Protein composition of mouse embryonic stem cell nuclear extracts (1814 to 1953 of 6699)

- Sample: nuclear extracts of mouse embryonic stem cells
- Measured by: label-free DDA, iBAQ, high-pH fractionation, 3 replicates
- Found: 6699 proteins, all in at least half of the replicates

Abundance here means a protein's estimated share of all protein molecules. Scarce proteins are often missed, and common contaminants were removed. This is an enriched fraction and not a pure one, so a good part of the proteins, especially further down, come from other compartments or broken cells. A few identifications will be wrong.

Mtif2 [Q91YJ5]: 56 ppm, annotated in: mitochondrion; Sec63 [Q8VHE0]: 56 ppm, annotated in: endoplasmic reticulum; Dnajc7 [Q9QYI3]: 56 ppm, annotated in: cytoplasm and nucleus; Kif11 [Q6P9P6]: 56 ppm, annotated in: cytoplasm and cytoskeleton; Hacd3 [Q8K2C9]: 56 ppm, annotated in: endoplasmic reticulum; Ppp2ca [P63330]: 56 ppm, annotated in: cytoplasm and nucleus; Cul3 [Q9JLV5]: 56 ppm, annotated in: nucleus and Golgi; Atp6v1c1 [Q9Z1G3]: 56 ppm, annotated in: cytoplasmic vesicle and secretory vesicle; Tom1 [O88746]: 56 ppm, annotated in: cytoplasm and endosome membrane; Spindoc [Q05AH6]: 56 ppm, annotated in: nucleus and chromosome; Mrpl37 [Q921S7]: 56 ppm, annotated in: mitochondrion; Clpx [Q9JHS4]: 56 ppm, annotated in: mitochondrion; Polr1h [Q791N7]: 56 ppm, annotated in: nucleus and nucleolus; Lsm6 [P62313]: 56 ppm, annotated in: cytoplasm and nucleus; Gcn1 [E9PVA8]: 56 ppm, annotated in: cytoplasm; Degs1 [O09005]: 55 ppm, annotated in: mitochondrion and endoplasmic reticulum; Cdc27 [A2A6Q5]: 55 ppm, annotated in: nucleus and cytoplasm; Kansl1 [Q80TG1]: 55 ppm, annotated in: nucleus and chromosome; Srpra [Q9DBG7]: 55 ppm, annotated in: endoplasmic reticulum; Orc5 [Q9WUV0]: 55 ppm, annotated in: nucleus and chromosome; Ep400 [Q8CHI8]: 55 ppm, annotated in: nucleus; Specc1l [Q2KN98]: 55 ppm, annotated in: cytoplasm and cytoskeleton; Fmr1 [P35922]: 55 ppm, annotated in: cytoplasm and cytoplasmic ribonucleoprotein granule; Mnd1 [Q8K396]: 55 ppm, annotated in: nucleus; Psmd13 [Q9WVJ2]: 55 ppm; Arid2 [E9Q7E2]: 55 ppm, annotated in: nucleus; Higd1a [Q9JLR9]: 55 ppm, annotated in: mitochondrion; Pcnt [P48725]: 55 ppm, annotated in: cytoplasm and cytoskeleton; Ing2 [Q9ESK4]: 55 ppm, annotated in: nucleus.
Glrx3 [Q9CQM9]: 55 ppm, annotated in: cytoplasm and cytosol; Rmdn3 [Q3UJU9]: 55 ppm, annotated in: mitochondrion and cytoplasm; Hic2 [Q9JLZ6]: 54 ppm, annotated in: nucleus; Cwf19l2 [Q8BG79]: 54 ppm; Samd1 [D3YXK1]: 54 ppm, annotated in: nucleus and chromosome; Odf2 [A3KGV1]: 54 ppm, annotated in: cytoplasm and cytoskeleton; Wbp4 [Q61048]: 54 ppm, annotated in: nucleus; Emc8 [O70378]: 54 ppm, annotated in: endoplasmic reticulum; Ing3 [Q8VEK6]: 54 ppm, annotated in: nucleus; Macf1 [Q9QXZ0]: 54 ppm, annotated in: cytoplasm and cytoskeleton; Med4 [Q9CQA5]: 54 ppm, annotated in: nucleus; Cnot2 [Q8C5L3]: 54 ppm, annotated in: cytoplasm and nucleus; Pcgf2 [P23798]: 54 ppm, annotated in: nucleus; Foxk2 [Q3UCQ1]: 54 ppm, annotated in: nucleus and cytoplasm; Pafah1b1 [P63005]: 54 ppm, annotated in: cytoplasm and cytoskeleton; Ndufa6 [Q9CQZ5]: 53 ppm, annotated in: mitochondrion; Proser1 [Q5PRE5]: 53 ppm; Ccdc59 [Q8R2N0]: 53 ppm, annotated in: nucleus; Shoc2 [O88520]: 53 ppm, annotated in: cytoplasm and nucleus; Mnt [O08789]: 53 ppm, annotated in: nucleus; Cbll1 [Q9JIY2]: 53 ppm, annotated in: nucleus and nucleoplasm; Ints1 [Q6P4S8]: 53 ppm, annotated in: nucleus; Rab5if [Q9CQT9]: 53 ppm, annotated in: endoplasmic reticulum and mitochondrion; Nsmce2 [Q91VT1]: 53 ppm, annotated in: nucleus and chromosome; Patz1 [Q5NBY9]: 53 ppm, annotated in: nucleus; Sco1 [Q5SUC9]: 53 ppm, annotated in: mitochondrion; Ercc3 [P49135]: 53 ppm, annotated in: nucleus; Hint1 [P70349]: 53 ppm, annotated in: cytoplasm and nucleus; Tfeb [Q9R210]: 53 ppm, annotated in: nucleus and cytoplasm.
Zwint [Q9CQU5]: 53 ppm, annotated in: nucleus and chromosome; Nsmce3 [Q9CPR8]: 53 ppm, annotated in: cytoplasm and nucleus; Nmt2 [O70311]: 53 ppm, annotated in: cytoplasm and membrane; Ppp1r18 [Q8BQ30]: 52 ppm, annotated in: cytoplasm and cytoskeleton; Elob [P62869]: 52 ppm, annotated in: nucleus; Atp6v1f [Q9D1K2]: 52 ppm, annotated in: cytoplasmic vesicle and secretory vesicle; Mrps26 [Q80ZS3]: 52 ppm, annotated in: mitochondrion; Ppil3 [Q9D6L8]: 52 ppm; Afdn [Q9QZQ1]: 52 ppm, annotated in: cell junction and adherens junction; Luzp1 [Q8R4U7]: 52 ppm, annotated in: cytoplasm and cytoskeleton; Arl6ip6 [Q8BH07]: 52 ppm, annotated in: nucleus; Strn3 [Q9ERG2]: 52 ppm, annotated in: cytoplasm and membrane; Ddx55 [Q6ZPL9]: 52 ppm, annotated in: nucleus and nucleoplasm; Kank2 [Q8BX02]: 52 ppm, annotated in: cytoplasm and mitochondrion; Mad2l1 [Q9Z1B5]: 52 ppm, annotated in: nucleus and chromosome; Actr5 [Q80US4]: 52 ppm, annotated in: nucleus; Slc25a20 [Q9Z2Z6]: 52 ppm, annotated in: mitochondrion; Klhdc4 [Q921I2]: 52 ppm; Qars1 [Q8BML9]: 52 ppm, annotated in: cytoplasm and cytosol; Map4k4 [P97820]: 52 ppm, annotated in: cytoplasm; Vps25 [Q9CQ80]: 52 ppm, annotated in: cytoplasm and endosome membrane; Cgn [P59242]: 52 ppm, annotated in: cell junction and tight junction; Reep4 [Q8K072]: 52 ppm, annotated in: endoplasmic reticulum; Kdm3b [Q6ZPY7]: 52 ppm, annotated in: nucleus; Mrps36 [Q9D6T9]: 52 ppm; Nnt [Q61941]: 52 ppm, annotated in: mitochondrion; Bckdha [P50136]: 52 ppm, annotated in: mitochondrion; Arid5b [Q8BM75]: 52 ppm, annotated in: nucleus; Wdr89 [Q9D0R9]: 52 ppm.
Prkar2a [P12367]: 51 ppm, annotated in: cytoplasm and cell membrane; Bud23 [Q9CY21]: 51 ppm, annotated in: nucleus and nucleoplasm; Wdr70 [Q3TWF6]: 51 ppm; Get3 [O54984]: 51 ppm, annotated in: cytoplasm and endoplasmic reticulum; Skt [A2AQ25]: 51 ppm, annotated in: cytoplasm and cytoskeleton; Csnk1d [Q9DC28]: 51 ppm, annotated in: cytoplasm and nucleus; Naa25 [Q8BWZ3]: 51 ppm, annotated in: cytoplasm; Ppp1r2 [Q9DCL8]: 51 ppm; Prkar1a [Q9DBC7]: 51 ppm, annotated in: cell membrane; Fam98a [Q3TJZ6]: 51 ppm; Ufd1 [P70362]: 51 ppm, annotated in: nucleus and cytoplasm; Tbl1xr1 [Q8BHJ5]: 51 ppm, annotated in: nucleus; Mrpl43 [Q99N89]: 51 ppm, annotated in: mitochondrion; Emc2 [Q9CRD2]: 51 ppm, annotated in: endoplasmic reticulum; Cul5 [Q9D5V5]: 51 ppm, annotated in: nucleus; Hmces [Q8R1M0]: 50 ppm, annotated in: chromosome; Polr1b [P70700]: 50 ppm, annotated in: nucleus and nucleolus; Ecsit [Q9QZH6]: 50 ppm, annotated in: cytoplasm and nucleus; Cbr4 [Q91VT4]: 50 ppm, annotated in: mitochondrion; Add1 [Q9QYC0]: 50 ppm, annotated in: cytoplasm and cytoskeleton; Actr1a [P61164]: 50 ppm, annotated in: cytoplasm and cytoskeleton; Rnpc3 [Q3UZ01]: 50 ppm, annotated in: nucleus; Ntmt1 [Q8R2U4]: 50 ppm, annotated in: nucleus; Pigs [Q6PD26]: 50 ppm, annotated in: endoplasmic reticulum; Oard1 [Q8R5F3]: 50 ppm, annotated in: nucleus and nucleoplasm; Ttk [P35761]: 50 ppm; Cdc20 [Q9JJ66]: 50 ppm, annotated in: cytoplasm and cytoskeleton; Cse1l [Q9ERK4]: 50 ppm, annotated in: cytoplasm and nucleus; Arrb2 [Q91YI4]: 50 ppm, annotated in: cytoplasm and nucleus.
Tent4b [Q68ED3]: 50 ppm, annotated in: nucleus and nucleolus; Cep131 [Q62036]: 50 ppm, annotated in: cytoplasm and cytoskeleton; Mrpl23 [O35972]: 50 ppm, annotated in: mitochondrion; Brca1 [P48754]: 50 ppm, annotated in: nucleus and chromosome; Ssu72 [Q9CY97]: 50 ppm, annotated in: nucleus and cytoplasm; Mrpl13 [Q9D1P0]: 49 ppm, annotated in: mitochondrion; Rpa3 [Q9CQ71]: 49 ppm, annotated in: nucleus; Nob1 [Q8BW10]: 49 ppm, annotated in: nucleus; Trap1 [Q9CQN1]: 49 ppm, annotated in: mitochondrion; Ubqln1 [Q8R317]: 49 ppm, annotated in: nucleus and cytoplasm; Ino80 [Q6ZPV2]: 49 ppm, annotated in: cytoplasm and nucleus; Snx3 [O70492]: 49 ppm, annotated in: early endosome and cytoplasmic vesicle; Ubxn1 [Q922Y1]: 49 ppm, annotated in: cytoplasm; Wdr55 [Q9CX97]: 49 ppm, annotated in: nucleus and nucleolus; Aldh2 [P47738]: 49 ppm, annotated in: mitochondrion; Acadm [P45952]: 49 ppm, annotated in: mitochondrion; Prrc2a [Q7TSC1]: 49 ppm, annotated in: cytoplasm and nucleus; Tmx2 [Q9D710]: 49 ppm, annotated in: endoplasmic reticulum and mitochondrion; Zfp512b [B7ZCR6]: 49 ppm; Idh3b [Q91VA7]: 49 ppm; Zbed5 [B2RPU8]: 49 ppm; Mcm10 [Q0VBD2]: 48 ppm, annotated in: nucleus; Med21 [Q9CQ39]: 48 ppm, annotated in: nucleus; Nup210 [Q9QY81]: 48 ppm, annotated in: nucleus and nuclear pore complex.